VIT_16s0039g01860 (RRM domain-containing protein), Vitis vinifera [D7T7N4]

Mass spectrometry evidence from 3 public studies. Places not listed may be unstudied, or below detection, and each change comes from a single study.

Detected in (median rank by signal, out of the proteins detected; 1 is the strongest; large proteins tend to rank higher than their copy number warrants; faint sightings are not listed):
leaf petiole (Vitis vinifera with Grapevine red blotch virus) | rank 250 of 4000 (1 study)
leaf petiole | rank 250 of 3900 (1 study)
berry skin (Vitis vinifera with Vitis labrusca) | rank 330 of 820 (1 study)
berry skin | rank 450 of 1000 (1 study)
leaf (Vitis vinifera with Grapevine red blotch virus) | rank 800 of 3000 (1 study)
leaf | rank 810 of 2900 (1 study)
young leaf | rank 750 of 2400 (1 study)
young leaf (Vitis vinifera with Grapevine red blotch virus) | rank 750 of 2400 (1 study)
berry skin (Vitis vinifera with Vitis berlandieri with Vitis riparia) | rank 620 of 1000 (1 study)
berry mesocarp | rank 770 of 1400 (1 study)